Title: MYD88 Myeloid differentiation primary response protein MyD88, Gallus gallus

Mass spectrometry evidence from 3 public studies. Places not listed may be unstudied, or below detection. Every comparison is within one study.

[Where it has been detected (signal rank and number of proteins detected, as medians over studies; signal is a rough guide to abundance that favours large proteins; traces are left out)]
DF-1 cells [#1700 of 2800 (1 study)]
DF-1 cells (Gallus gallus with Infectious bursal disease virus) [#1800 of 2900 (1 study)]
DT40 cells [#2900 of 5100 (2 studies, 2800 to 3000)]